KRT31 (Keratin, type I cuticular Ha1), Homo sapiens [Q15323]

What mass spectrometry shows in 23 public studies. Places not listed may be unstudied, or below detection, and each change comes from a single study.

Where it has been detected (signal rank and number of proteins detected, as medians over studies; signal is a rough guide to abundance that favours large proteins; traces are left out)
hair shaft: no. 2 of 440 (3 studies, 1 to 5)
hair: no. 4 of 340 (2 studies, 3 to 5)
epidermis: no. 53 of 600 (3 studies, 51 to 290)
melanoma: no. 220 of 7300 (1 study)
sputum: no. 410 of 1800 (1 study)
saliva (microbial community with Homo sapiens): no. 410 of 1200 (2 studies, 290 to 530)
skin: no. 720 of 3700 (5 studies, 260 to 3600)
esophagus: no. 1100 of 3800 (2 studies, 47 to 2200)
skin organoid epidermis: no. 2300 of 7100 (1 study)

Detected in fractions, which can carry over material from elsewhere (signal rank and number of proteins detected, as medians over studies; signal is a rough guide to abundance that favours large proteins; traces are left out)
saliva, extracellular vesicles: no. 82 of 660 (1 study)
salivary pellicle, 3-min pellicle: no. 65 of 350 (1 study)
skin, amyloid fibril extract: no. 530 of 1900 (1 study)

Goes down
lesional psoriasis skin vs healthy control skin — laser-microdissected inner epidermis (excluding stratum corneum) of human skin biopsies — 2.1x (n=8)